# B2R8Z8 (cDNA, FLJ94136, highly similar to Homo sapiens synaptotagmin binding, cytoplasmic RNA interacting protein (SYNCRIP), mRNA), Homo sapiens

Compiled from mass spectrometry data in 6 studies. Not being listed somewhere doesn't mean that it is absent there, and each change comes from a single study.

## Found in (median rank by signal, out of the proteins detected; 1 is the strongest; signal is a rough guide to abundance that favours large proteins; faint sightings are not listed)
  T2 cells [no. 93 of 4700 (1 study)]
  coronary artery smooth muscle cells [no. 210 of 3600 (2 studies, 200 to 220)]
  craniopharyngioma [no. 470 of 5300 (1 study)]
  mitral valve [no. 320 of 780 (1 study)]

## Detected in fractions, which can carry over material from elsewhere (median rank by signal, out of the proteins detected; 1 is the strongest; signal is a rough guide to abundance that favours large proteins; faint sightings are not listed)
  monocyte-derived macrophages, cell surface [no. 120 of 890 (1 study)]